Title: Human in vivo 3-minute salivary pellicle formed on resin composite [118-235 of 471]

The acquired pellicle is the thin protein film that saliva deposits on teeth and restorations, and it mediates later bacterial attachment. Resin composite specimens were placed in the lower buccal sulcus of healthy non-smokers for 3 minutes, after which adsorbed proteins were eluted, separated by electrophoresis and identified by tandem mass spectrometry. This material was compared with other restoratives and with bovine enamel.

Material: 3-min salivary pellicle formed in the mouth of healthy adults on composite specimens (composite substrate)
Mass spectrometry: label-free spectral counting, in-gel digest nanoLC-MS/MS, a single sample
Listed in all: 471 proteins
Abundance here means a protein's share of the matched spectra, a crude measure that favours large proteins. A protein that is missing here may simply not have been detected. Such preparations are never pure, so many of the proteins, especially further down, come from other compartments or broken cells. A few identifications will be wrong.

Glutaminyl-peptide cyclotransferase (QPCT)	1500 ppm, usual location: secreted
Talin-1 (TLN1)	1500 ppm, usual location: cell projection and ruffle membrane
Thioredoxin (TXN)	1500 ppm, usual location: nucleus and cytoplasm
Heat shock 70 kDa protein 1A (HSPA1A/HSPA1B)	1500 ppm, usual location: cytoplasm and nucleus
Protein disulfide-isomerase A6 (PDIA6)	1400 ppm, usual location: endoplasmic reticulum and cell membrane
Osteoclast-stimulating factor 1 (OSTF1)	1400 ppm, usual location: cytoplasm
BPI fold-containing family B member 1 (BPIFB1)	1400 ppm, usual location: secreted
Sulfhydryl oxidase 1 (QSOX1)	1400 ppm, usual location: Golgi and secreted
Serpin B3 (SERPINB3)	1400 ppm, usual location: cytoplasm
Protein disulfide-isomerase A4 (PDIA4)	1300 ppm, usual location: endoplasmic reticulum and melanosome
Cellular retinoic acid-binding protein 2 (CRABP2)	1300 ppm, usual location: cytoplasm and endoplasmic reticulum
Transforming protein RhoA (RHOA)	1300 ppm, usual location: cell membrane and cytoplasm
Cathepsin G (CTSG)	1300 ppm, usual location: cell membrane and cytoplasmic granule
Calpain small subunit 1 (CAPNS1)	1300 ppm, usual location: cytoplasm and cell membrane
Glycogen phosphorylase, liver form (PYGL)	1300 ppm, usual location: cytoplasm and cytosol
Myosin-9 (MYH9)	1300 ppm, usual location: cytoplasm and cytoskeleton
High mobility group protein B1 (HMGB1)	1300 ppm, usual location: nucleus and chromosome
Mesothelin (MSLN)	1300 ppm, usual location: cell membrane and Golgi
Eosinophil cationic protein (RNASE3)	1300 ppm, usual location: secreted
Protein NDRG1 (NDRG1)	1300 ppm, usual location: cytoplasm and cytosol
Monoglyceride lipase (MGLL)	1300 ppm, usual location: cytoplasm and cytosol
Elongation factor 2 (EEF2)	1300 ppm, usual location: cytoplasm and nucleus
Endoplasmic reticulum chaperone BiP (HSPA5)	1300 ppm, usual location: endoplasmic reticulum and melanosome
Plakophilin-1 (PKP1)	1300 ppm, usual location: cell junction and desmosome
Guanine nucleotide-binding protein G(i) subunit alpha-2 (GNAI2)	1200 ppm, usual location: cytoplasm and cytoskeleton
Myosin regulatory light chain 12A (MYL12A/MYL12B)	1200 ppm
Chloride intracellular channel protein 1 (CLIC1)	1200 ppm, usual location: nucleus and cytoplasm
Fibrinogen gamma chain (FGG)	1200 ppm, usual location: secreted
Alpha-actinin-1 (ACTN1)	1200 ppm, usual location: cytoplasm and cytoskeleton
Peptidyl-glycine alpha-amidating monooxygenase (PAM)	1200 ppm, usual location: cytoplasmic vesicle and secretory vesicle membrane
Keratin, type II cytoskeletal 80 (KRT80)	1200 ppm
Hexokinase-3 (HK3)	1200 ppm
Alpha-1-antitrypsin (SERPINA1)	1200 ppm, usual location: secreted and endoplasmic reticulum
Transmembrane protease serine 11E (TMPRSS11E)	1200 ppm, usual location: cell membrane and secreted
Galectin-7 (LGALS7)	1200 ppm, usual location: cytoplasm and nucleus
Rho GDP-dissociation inhibitor 2 (ARHGDIB)	1200 ppm, usual location: cytoplasm and cytosol
Coronin-1A (CORO1A)	1200 ppm, usual location: cytoplasm and cytoskeleton
Keratin, type I cuticular Ha4 (KRT34)	1200 ppm
Immunoglobulin heavy constant mu (IGHM)	1200 ppm, usual location: secreted and cell membrane
Cell division control protein 42 homolog (CDC42)	1200 ppm, usual location: cell membrane and cytoplasm
Protein LEG1 homolog (LEG1)	1200 ppm, usual location: secreted
Cathepsin D (CTSD)	1200 ppm, usual location: lysosome and melanosome
Macrophage-capping protein (CAPG)	1200 ppm, usual location: nucleus and cytoplasm
14-3-3 protein beta/alpha (YWHAB)	1200 ppm, usual location: cytoplasm and melanosome
Apolipoprotein D (APOD)	1100 ppm, usual location: secreted
Myosin light polypeptide 6 (MYL6)	1100 ppm
ADP-ribosylation factor 5 (ARF5)	1100 ppm, usual location: Golgi and cytoplasm
L-lactate dehydrogenase A chain (LDHA)	1100 ppm, usual location: cytoplasm
Prosaposin (PSAP)	1100 ppm, usual location: lysosome and secreted
Calponin-2 (CNN2)	1100 ppm
Neutrophil gelatinase-associated lipocalin (LCN2)	1100 ppm, usual location: secreted and cytoplasmic granule lumen
Apolipoprotein E (APOE)	1100 ppm, usual location: secreted and extracellular space
Far upstream element-binding protein 1 (FUBP1)	1100 ppm, usual location: nucleus
Nucleoside diphosphate kinase A (NME1)	1100 ppm, usual location: cytoplasm and nucleus
Ras-related C3 botulinum toxin substrate 2 (RAC2)	1100 ppm, usual location: cytoplasm
Actin-related protein 2 (ACTR2)	1100 ppm, usual location: cytoplasm and cytoskeleton
Large ribosomal subunit protein uL11 (RPL12)	1100 ppm, usual location: cytoplasm
Protein S100-A11 (S100A11)	1100 ppm, usual location: cytoplasm and nucleus
Programmed cell death 6-interacting protein (PDCD6IP)	1100 ppm, usual location: cytoplasm and cytosol
Vasodilator-stimulated phosphoprotein (VASP)	1100 ppm, usual location: cytoplasm and cytoskeleton
UMP-CMP kinase (CMPK1)	1100 ppm, usual location: nucleus and cytoplasm
Transgelin-2 (TAGLN2)	1100 ppm
Translationally-controlled tumor protein (TPT1)	990 ppm, usual location: cytoplasm
V-set and immunoglobulin domain-containing protein 10-like (VSIG10L)	990 ppm, usual location: membrane
Cystatin-SA (CST2)	990 ppm, usual location: secreted
Serine protease HTRA1 (HTRA1)	990 ppm, usual location: cell membrane and secreted
Calmodulin-like protein 3 (CALML3)	990 ppm
Neutrophil cytosol factor 2 (NCF2)	990 ppm, usual location: cytoplasm
Actin-related protein 2/3 complex subunit 4 (ARPC4)	990 ppm, usual location: cytoplasm and cytoskeleton
Complement factor H (CFH)	990 ppm, usual location: secreted
EF-hand domain-containing protein D2 (EFHD2)	990 ppm, usual location: membrane raft
F-actin-capping protein subunit alpha-1 (CAPZA1)	990 ppm, usual location: cytoplasm and cytoskeleton
Small ribosomal subunit protein uS2 (RPSA)	990 ppm, usual location: cell membrane and cytoplasm
Serpin B12 (SERPINB12)	990 ppm, usual location: cytoplasm
Perilipin-3 (PLIN3)	990 ppm, usual location: lipid droplet and endosome membrane
Synaptic vesicle membrane protein VAT-1 homolog (VAT1)	990 ppm, usual location: cytoplasm and mitochondrion
Putative neutrophil cytosol factor 1B (NCF1B/NCF1C/NCF1)	990 ppm, usual location: cytoplasm
Histidine-rich glycoprotein (HRG)	990 ppm, usual location: secreted
Kallikrein-13 (KLK13)	910 ppm, usual location: secreted
Eukaryotic translation initiation factor 5A-1 (EIF5A/EIF5A2/EIF5AL1)	910 ppm, usual location: cytoplasm and nucleus
Keratin, type I cuticular Ha6 (KRT36)	910 ppm
Peroxiredoxin-2 (PRDX2)	910 ppm, usual location: cytoplasm
Parkinson disease protein 7 (PARK7)	910 ppm, usual location: cell membrane and cytoplasm
Dermcidin (DCD)	910 ppm, usual location: secreted and membrane
Heterogeneous nuclear ribonucleoprotein D0 (HNRNPD)	910 ppm, usual location: nucleus and cytoplasm
Angiogenin (ANG)	910 ppm, usual location: secreted and nucleus
Immunoglobulin lambda constant 2 (IGLC2/IGLC3)	910 ppm, usual location: secreted and cell membrane
L-xylulose reductase (DCXR)	910 ppm, usual location: membrane
Matrix metalloproteinase-9 (MMP9)	910 ppm, usual location: secreted and extracellular space
Fibrinogen alpha chain (FGA)	910 ppm, usual location: secreted
Monocyte differentiation antigen CD14 (CD14)	910 ppm, usual location: cell membrane and secreted
Charged multivesicular body protein 4b (CHMP4B)	910 ppm, usual location: cytoplasm and cytosol
Glucose-6-phosphate isomerase (GPI)	910 ppm, usual location: cytoplasm and secreted
Histone H4 (H4C1)	910 ppm, usual location: nucleus and chromosome
Caspase-14 (CASP14)	910 ppm, usual location: cytoplasm and nucleus
Apolipoprotein A-II (APOA2)	830 ppm, usual location: secreted
Plasminogen activator inhibitor 2 (SERPINB2)	830 ppm, usual location: cytoplasm and secreted
Fibulin-5 (FBLN5)	830 ppm, usual location: secreted and extracellular space
Tyrosine-protein phosphatase non-receptor type 6 (PTPN6)	830 ppm, usual location: cytoplasm and nucleus
Protein-glutamine gamma-glutamyltransferase K (TGM1)	830 ppm, usual location: membrane
Fermitin family homolog 3 (FERMT3)	830 ppm, usual location: cell projection and podosome
Actin-related protein 2/3 complex subunit 3 (ARPC3)	830 ppm, usual location: cytoplasm and cytoskeleton
Plastin-3 (PLS3)	830 ppm, usual location: cytoplasm
Kallikrein-1 (KLK1)	830 ppm
Mucin-5B (MUC5B)	830 ppm, usual location: secreted
Tripeptidyl-peptidase 1 (TPP1)	830 ppm, usual location: lysosome and melanosome
Interleukin-1 receptor antagonist protein (IL1RN)	830 ppm, usual location: secreted and cytoplasm
DnaJ homolog subfamily B member 9 (DNAJB9)	830 ppm, usual location: endoplasmic reticulum
Serine/threonine-protein phosphatase 2A catalytic subunit alpha isoform (PPP2CA/PPP2CB)	750 ppm, usual location: cytoplasm and nucleus
Aldehyde dehydrogenase, dimeric NADP-preferring (ALDH3A1)	750 ppm, usual location: cytoplasm
Keratinocyte proline-rich protein (KPRP)	750 ppm, usual location: cytoplasm
Actin-related protein 3 (ACTR3)	750 ppm, usual location: cytoplasm and cytoskeleton
Serine/threonine-protein phosphatase PP1-alpha catalytic subunit (PPP1CA)	750 ppm, usual location: cytoplasm and nucleus
Apoptosis-associated speck-like protein containing a CARD (PYCARD)	750 ppm, usual location: cytoplasm and inflammasome
Vimentin (VIM)	750 ppm, usual location: cytoplasm and cytoskeleton
Hemoglobin subunit beta (HBB)	750 ppm
Keratin, type I cuticular Ha3-II (KRT33B)	750 ppm
Peptidyl-prolyl cis-trans isomerase B (PPIB)	750 ppm, usual location: virion and endoplasmic reticulum